# Zymomonas mobilis rpmB, Large ribosomal subunit protein bL28

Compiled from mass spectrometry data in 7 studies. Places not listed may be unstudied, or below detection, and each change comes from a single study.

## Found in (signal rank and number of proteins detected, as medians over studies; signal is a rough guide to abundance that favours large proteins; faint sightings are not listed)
* cultured cells — rank 130 of 1500 (7 studies, 79 to 180)

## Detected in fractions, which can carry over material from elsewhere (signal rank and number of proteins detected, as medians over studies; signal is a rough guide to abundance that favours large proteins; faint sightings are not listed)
* cultured cells, culture medium — rank 180 of 1200 (1 study)

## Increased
* Zymomonas mobilis ZM4 cultures grown anaerobically; 50% hydrolysate vs minimal medium: 1.7× (n=3)

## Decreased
* cell pellets of Zymomonas mobilis ZM4 expressing Caulobacter crescentus glycosyl hydrolase GH3; cellobiose-adapted growth vs glucose growth: 1.8× (n=3)
* extracellular fraction (culture supernatant) of Zymomonas mobilis ZM4 expressing Caulobacter crescentus glycosyl hydrolase GH3; cellobiose-adapted growth vs glucose growth: 2.5× (n=3)
* Zymomonas mobilis ZM4 cultures grown anaerobically; 0.6 M ethanol vs untreated minimal medium: 1.5× (n=3)
* Zymomonas mobilis ZM4 cultures grown anaerobically; 0.8 M ethanol vs untreated minimal medium: 1.7× (n=3)